**Afap1l2 Actin filament-associated protein 1-like 2 in Rattus norvegicus**

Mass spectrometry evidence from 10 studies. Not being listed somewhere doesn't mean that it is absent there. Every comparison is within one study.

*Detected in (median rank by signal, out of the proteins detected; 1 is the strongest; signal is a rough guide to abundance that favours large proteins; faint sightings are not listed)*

oligodendrocyte precursor cells: rank 1400 of 3400 (1 study)
cardiac fibroblasts: rank 1400 of 2800 (1 study)
lung: rank 3100 of 7600 (2 studies, 3000 to 3300)
glomerulus: rank 2900 of 6200 (1 study)
right atrium: rank 3100 of 5700 (1 study)
right ventricle: rank 3000 of 5300 (1 study)
kidney: rank 3900 of 7600 (2 studies, 3600 to 4300)
neurointermediate lobe of pituitary: rank 4100 of 7000 (1 study)

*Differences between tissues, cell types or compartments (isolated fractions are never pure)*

cardiac fibroblasts vs cardiomyocytes — Rattus norvegicus — quantified only in fibroblasts (n=3)
tubules vs glomeruli, after ex vivo perifusion — Rattus norvegicus — 4x lower (n=3)

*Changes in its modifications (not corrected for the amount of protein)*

S344 phosphorylation (F1M5W8): cyclosporine A (3 days) vs saline vehicle — kidney of Wistar rats — 1.5x higher (n=4)